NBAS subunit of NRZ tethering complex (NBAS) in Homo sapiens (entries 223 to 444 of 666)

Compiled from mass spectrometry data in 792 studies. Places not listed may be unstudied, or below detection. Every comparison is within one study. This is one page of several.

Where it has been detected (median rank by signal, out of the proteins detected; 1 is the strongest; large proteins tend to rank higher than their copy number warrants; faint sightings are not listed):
- kidney tubules: no. 2100 of 5000 (1 study)
- MEL202 R625G-DEG cells: no. 2700 of 7900 (1 study)
- adrenal gland: no. 2500 of 6900 (2 studies, 1900 to 3000)
- oocytes: no. 1300 of 1900 (1 study)
- KG-1a cells: no. 2300 of 6000 (1 study)
- A549 cells (Homo sapiens with Influenza A virus): no. 2500 of 7100 (4 studies, 810 to 4000)
- Panc-1 cells: no. 2400 of 6600 (5 studies, 1600 to 3700)
- MCF7 and T47D cells: no. 2600 of 7400 (1 study)
- high-grade glioma: no. 2000 of 4600 (1 study)
- hTERT RPE-1 cells: no. 2600 of 7100 (3 studies, 740 to 2800)
- endothelial colony forming cells: no. 2800 of 8300 (1 study)
- UPMM2 cells: no. 1700 of 3000 (1 study)
- RD cells: no. 2700 of 7700 (2 studies, 1900 to 3400)
- cardiac endothelial cells: no. 2800 of 8400 (1 study)
- A549-hACE2 cells (Homo sapiens with Severe acute respiratory syndrome coronavirus 2): no. 2500 of 6700 (1 study)
- cancer cell lines: no. 2500 of 6900 (2 studies, 1600 to 3500)
- liver endothelial cells: no. 2800 of 8400 (1 study)
- kidney: no. 2000 of 4200 (4 studies, 1400 to 3000)
- placental villi: no. 1800 of 3200 (1 study)
- prostate cancer organoids: no. 2600 of 7100 (1 study)
- myoblasts (Homo sapiens with Zika virus): no. 1800 of 3300 (1 study)
- peripheral blood AML blasts: no. 2300 of 5500 (1 study)
- UPMM3 cells: no. 1800 of 3200 (1 study)
- colon organoids: no. 2300 of 5400 (2 studies, 1100 to 3500)
- tonsil: no. 2200 of 5000 (1 study)
- intestinal epithelial cell monolayers: no. 2300 of 5500 (1 study)
- JeKo-1 cells: no. 2300 of 5500 (1 study)
- lung: no. 2700 of 7300 (4 studies, 1300 to 3500)
- HFF cells infected with parasites (Toxoplasma gondii with Homo sapiens): no. 2000 of 4000 (1 study)
- ovarian tumor: no. 2700 of 7300 (3 studies, 2700 to 3700)
- OV81.2 cells: no. 2700 of 7200 (1 study)
- brain: no. 2200 of 4900 (4 studies, 1800 to 3300)
- DAOY cells: no. 2600 of 7000 (1 study)
- granulosa cells: no. 2100 of 4600 (3 studies, 890 to 2300)
- tumor: no. 2500 of 6200 (1 study)
- cardiac microtissue: no. 1800 of 3300 (1 study)
- SW1990 cells: no. 2700 of 7000 (1 study)
- VM-Cub-1 cells: no. 1600 of 2400 (1 study)
- limbal epithelial stem cells: no. 2000 of 4100 (1 study)
- skin tumor: no. 2600 of 6500 (1 study)
- Huh7 cells: no. 2800 of 7400 (9 studies, middle half 2200 to 3500)
- placental villi (Homo sapiens with Zika virus): no. 1800 of 3200 (1 study)
- HPAC cells: no. 2500 of 6100 (1 study)
- A549 cells (Homo sapiens with Influenza B virus): no. 2400 of 5300 (1 study)
- dermal fibroblasts: no. 2400 of 5300 (8 studies, middle half 1700 to 3000)
- cholangiocytes: no. 2800 of 7500 (1 study)
- hESC-derived organoids: no. 2700 of 7200 (1 study)
- lung endothelial cells: no. 3000 of 8500 (1 study)
- MOLM-13 cells: no. 2500 of 5800 (3 studies, 2300 to 3400)
- iPSC-derived microglia: no. 2700 of 6700 (2 studies, 1400 to 3900)
- iPSC-derived cortical neurons: no. 2400 of 5500 (2 studies, 1400 to 3400)
- RC-K8 cells: no. 2900 of 7800 (1 study)
- CuFi-5 cells: no. 2000 of 3700 (1 study)
- aortic endothelial cells: no. 2600 of 6100 (2 studies, 2100 to 3100)
- BJ-5ta cells: no. 2600 of 6400 (1 study)
- induced pluripotent stem cells: no. 2800 of 7500 (12 studies, middle half 2400 to 3300)
- PC-3 cells: no. 2500 of 5800 (10 studies, middle half 2200 to 3200)
- exocrine pancreas: no. 2500 of 5800 (2 studies, 2400 to 2600)
- urinary bladder: no. 2200 of 4600 (1 study)
- skin organoid epidermis: no. 2800 of 7100 (1 study)
- MCF10A cells: no. 2800 of 7200 (5 studies, 1000 to 3900)
- 451Lu cells: no. 2100 of 4000 (1 study)
- Mast97 cells: no. 3100 of 8700 (1 study)
- KM12 cells: no. 2400 of 5500 (2 studies, 1600 to 3300)
- hippocampus: no. 2400 of 5000 (2 studies, 1800 to 2900)
- SK-MEL-147 cells: no. 3000 of 8000 (1 study)
- hepatic progenitor cells: no. 1900 of 3400 (1 study)
- EOL-1 cells: no. 2500 of 5900 (1 study)
- SET-2 cells: no. 2600 of 5900 (1 study)
- EGI-1 cells: no. 2500 of 5800 (1 study)
- articular chondrocytes: no. 2800 of 7200 (1 study)
- anterior lens capsule: no. 2500 of 5500 (1 study)
- metastatic pancreatic ductal adenocarcinoma tumor: no. 2800 of 7000 (1 study)
- UM-UC-3 cells: no. 1900 of 3100 (1 study)
- MM.1S cells: no. 2600 of 5900 (7 studies, 500 to 4000)
- A431 cells: no. 3000 of 8000 (2 studies, 2300 to 3800)
- urothelial tumoroids: no. 2100 of 3800 (1 study)
- brain endothelial cells: no. 3100 of 8500 (1 study)
- kidney endothelial cells: no. 3100 of 8500 (1 study)
- substantia nigra: no. 2400 of 5000 (2 studies, 2000 to 2800)
- VCaP cells: no. 2700 of 6300 (2 studies, 1800 to 3500)
- tumor pericytes: no. 2500 of 5600 (1 study)
- iPSC-derived myoblasts: no. 2600 of 5700 (1 study)
- WM239A cells: no. 2900 of 7200 (1 study)
- entorhinal cortex: no. 2400 of 4800 (1 study)
- HFF-1 cells: no. 2500 of 5400 (3 studies, 1600 to 3400)
- blood neutrophils: no. 2200 of 4200 (6 studies, 980 to 2900)
- hepatocyte-like cells: no. 2000 of 3300 (1 study)
- HepG2 cells: no. 2800 of 6700 (17 studies, middle half 1800 to 3600)
- brain microvascular endothelial cells: no. 2500 of 5300 (3 studies, 1400 to 2600)
- NCI-H660 cells: no. 3400 of 9500 (1 study)
- MDA-MB-231 cells: no. 2700 of 5900 (16 studies, middle half 1900 to 3200)
- A549 cells: no. 2900 of 7100 (20 studies, middle half 2600 to 3300)
- U-87 MG cells: no. 3000 of 7400 (3 studies, 910 to 4000)
- SK-N-BE(2) cells: no. 2800 of 6600 (2 studies, 2100 to 3500)
- MIA PaCa-2 cells: no. 2800 of 6500 (6 studies, 1500 to 3700)
- macrophages: no. 2100 of 3600 (2 studies, 2000 to 2200)
- SGBS preadipocytes: no. 1800 of 2600 (1 study)
- colon: no. 2300 of 4400 (4 studies, 2000 to 2800)
- sperm: no. 2500 of 5000 (3 studies, 2100 to 2600)
- MFM223 and MDA-MB-231 cells: no. 2900 of 6900 (1 study)
- SCaBER cells: no. 2600 of 5400 (1 study)
- KG-1 cells: no. 2700 of 6000 (1 study)
- nasal epithelium ALI culture: no. 2300 of 4300 (1 study)
- adipose-derived stem cells: no. 2000 of 3100 (1 study)
- SIG-M5 cells: no. 2700 of 5800 (1 study)
- MM6 cells: no. 2700 of 5900 (1 study)
- iPSC-derived neurons: no. 3100 of 7500 (4 studies, 2800 to 4500)
- LGG275 astrocytoma cells: no. 2600 of 5300 (1 study)
- 2-cell embryo: no. 2800 of 6100 (1 study)
- intestinal organoid monolayers (Homo sapiens with microbial community): no. 2800 of 6300 (1 study)
- A375 cells: no. 2800 of 6200 (8 studies, middle half 2600 to 3700)
- HEK293 cells: no. 3000 of 7200 (20 studies, middle half 2700 to 3900)
- nasal epithelium ALI culture (Homo sapiens with Severe acute respiratory syndrome coronavirus 2): no. 2400 of 4300 (1 study)
- PL-21 cells: no. 2700 of 5700 (1 study)
- UPMD2 cells: no. 2000 of 3200 (1 study)
- CD4+CCR6+ T cells: no. 2600 of 5000 (1 study)
- LP-1 cells: no. 3300 of 8100 (1 study)
- EA.hy926 cells: no. 3200 of 7900 (2 studies, 2900 to 3500)
- UT-7 cells: no. 2800 of 5900 (1 study)
- monocyte-derived macrophages: no. 2700 of 5700 (5 studies, 1000 to 3400)
- OCI-AML3 cells: no. 2800 of 6000 (1 study)
- PLB-985 cells: no. 2800 of 5900 (1 study)
- MKL-1 cells (Homo sapiens with Merkel cell polyomavirus): no. 2300 of 3900 (1 study)
- naive T cells: no. 2700 of 5400 (1 study)
- colorectal tumor: no. 3300 of 8000 (2 studies, 2500 to 4100)
- SH-SY5Y cells: no. 3200 of 7500 (12 studies, middle half 2100 to 3800)
- trophectoderm-like cells: no. 3400 of 8600 (1 study)
- peripheral blood leukocytes: no. 2300 of 4100 (1 study)
- KGN cells: no. 2300 of 4100 (1 study)
- pancreatic stroma: no. 2700 of 5300 (1 study)
- SiHa cells (Homo sapiens with Human papillomavirus type 16): no. 2300 of 3900 (1 study)
- NCI-H1975 cells: no. 3300 of 7900 (1 study)
- BLM cells: no. 3200 of 7700 (1 study)
- Mono-Mac-6 cells: no. 2900 of 6000 (1 study)
- lung tumor: no. 2800 of 5800 (2 studies, 1800 to 3800)
- SD-1 cells: no. 2800 of 5700 (1 study)
- umbilical vein endothelial cells: no. 2800 of 5900 (3 studies, 2700 to 3400)
- HaCaT cells: no. 3400 of 8400 (3 studies, 2100 to 4200)
- KCNR cells: no. 3500 of 8700 (1 study)
- Calu-3 cells: no. 3200 of 7400 (2 studies, 1500 to 4900)
- colon mucosa: no. 2600 of 4900 (1 study)
- neural progenitor cells: no. 3200 of 7300 (3 studies, 2700 to 4200)
- trophectoderm stem cells: no. 2100 of 3000 (1 study)
- T24 cells: no. 3300 of 7700 (2 studies, 2600 to 4000)
- MEG-01 cells: no. 3200 of 7300 (2 studies, 3100 to 3300)
- bile duct: no. 2500 of 4600 (1 study)
- SKM-1 cells: no. 2900 of 6000 (1 study)
- patient-derived tumoroids: no. 3100 of 6600 (1 study)
- NB4 cells: no. 2900 of 6000 (1 study)
- breast tumor: no. 2600 of 4900 (3 studies, 2200 to 3300)
- coronary artery smooth muscle cells: no. 2300 of 3800 (1 study)
- differentiated neurons: no. 2100 of 3200 (1 study)
- stem cell-derived cardiomyocyte aggregates: no. 2400 of 4000 (1 study)
- bronchoalveolar lavage fluid: no. 2600 of 4600 (1 study)
- OCI-AML5 cells: no. 2900 of 5900 (1 study)
- olfactory neuroepithelial cells: no. 2100 of 2900 (1 study)
- A673 cells: no. 2900 of 5900 (2 studies, 2600 to 3200)
- RS4;11 cells: no. 2900 of 5800 (1 study)
- bronchial epithelial cells (Homo sapiens with Severe acute respiratory syndrome-related coronavirus): no. 2800 of 5400 (1 study)
- pancreatic stellate cells: no. 2500 of 4200 (1 study)
- memory T cells: no. 2800 of 5500 (1 study)
- CD34+ bone marrow cells: no. 2500 of 4100 (1 study)
- CD4+ T cells: no. 3400 of 7700 (2 studies, 2600 to 4100)
- dentate gyrus: no. 2700 of 4900 (1 study)
- neural stem cells: no. 3500 of 8400 (2 studies, 3300 to 3800)
- Merkel cell carcinoma xenograft tumor (Homo sapiens with Mus musculus): no. 4000 of 11000 (1 study)
- iPSC-derived podocytes: no. 2300 of 3400 (1 study)
- THP-1 cells: no. 3000 of 6000 (11 studies, middle half 2800 to 3200)
- 22Rv1 cells: no. 3100 of 6300 (4 studies, 1900 to 4000)
- lung adenocarcinoma cells: no. 3300 of 7100 (2 studies, 2800 to 3800)
- gingival fibroblasts (Homo sapiens with Human alphaherpesvirus 1): no. 2800 of 5200 (1 study)
- T cells: no. 2800 of 5300 (2 studies, 2200 to 3400)
- NCI-H2030 cells: no. 3100 of 6200 (1 study)
- colon goblet cells: no. 3200 of 6800 (1 study)
- K029A cells: no. 3200 of 6600 (1 study)
- RKO cells: no. 3300 of 7000 (5 studies, 1900 to 3800)
- cardiac organoids: no. 3200 of 6600 (1 study)
- bronchial epithelial cells: no. 2700 of 4600 (2 studies, 2500 to 2800)
- low-grade serous ovarian cancer cells: no. 2300 of 3400 (1 study)
- skeletal muscle: no. 2600 of 4400 (4 studies, 990 to 3100)
- HCT116 cells: no. 3200 of 6700 (18 studies, middle half 2200 to 3800)
- THP-1 macrophages: no. 3000 of 5600 (3 studies, 580 to 3300)
- skin: no. 2800 of 5000 (4 studies, 930 to 3600)
- PNT1A cells: no. 2900 of 5300 (1 study)
- OCI-AML2 cells: no. 2900 of 5200 (2 studies, 2800 to 3000)
- transplanted colon organoids: no. 3300 of 6700 (1 study)
- LS174T cells: no. 3100 of 6000 (1 study)
- iPSC-derived dopaminergic neurons: no. 3700 of 8800 (1 study)
- telencephalic organoids: no. 3100 of 5900 (1 study)
- HT-29 cells: no. 3700 of 8300 (4 studies, 2200 to 4300)
- LM3 cells: no. 2900 of 5300 (1 study)
- MAST109 cells: no. 3800 of 8700 (1 study)
- U251 cells: no. 3300 of 6600 (2 studies, 2900 to 3700)
- HMC3 cells: no. 3600 of 8100 (2 studies, 2600 to 4600)
- bronchial epithelial cells (Homo sapiens with Severe acute respiratory syndrome coronavirus 2): no. 3000 of 5400 (1 study)
- BT-474 cells: no. 3200 of 6100 (3 studies, 630 to 3400)
- A2780 cells: no. 3500 of 7600 (2 studies, 3400 to 3700)
- skin fibroblasts: no. 2700 of 4300 (6 studies, 1600 to 3400)
- HEK293T cells: no. 3500 of 7200 (18 studies, middle half 2300 to 4100)
- patient-derived glioblastoma cells: no. 2600 of 4100 (1 study)
- dermal lymphatic endothelial cells: no. 2800 of 4600 (1 study)
- iPSC-derived macrophages: no. 3500 of 7200 (2 studies, 3100 to 3900)
- liver metastasis: no. 3400 of 7000 (1 study)
- interventricular septum: no. 3000 of 5400 (1 study)
- QBI-293 cells: no. 3400 of 7000 (1 study)
- prostate cancer cells: no. 3800 of 8400 (2 studies)
- right atrium: no. 3000 of 5200 (1 study)
- SW480 cells: no. 3500 of 6900 (7 studies, 2400 to 4100)
- GP2d cells: no. 3300 of 6200 (1 study)
- Capan-2 cells: no. 2900 of 4900 (1 study)
- keratinocytes: no. 2800 of 4500 (2 studies, 2500 to 3100)
- ML-2 cells: no. 3200 of 5800 (1 study)
- SW480 and SW620 cells: no. 2500 of 3700 (1 study)
- MV4-11 cells: no. 3500 of 7000 (4 studies, 2900 to 4100)
- KM12L4a cells: no. 3100 of 5600 (1 study)
- BE(2)-C cells: no. 3600 of 7400 (1 study)
- premotor cortex: no. 2600 of 3700 (1 study)
- LOUCY cells: no. 2600 of 3600 (1 study)
- OKF6/TERT1 cells: no. 2700 of 4100 (1 study)
- vertebra bone marrow: no. 3100 of 5400 (1 study)
- Flp-In T-REx 293 cells: no. 3900 of 8300 (1 study)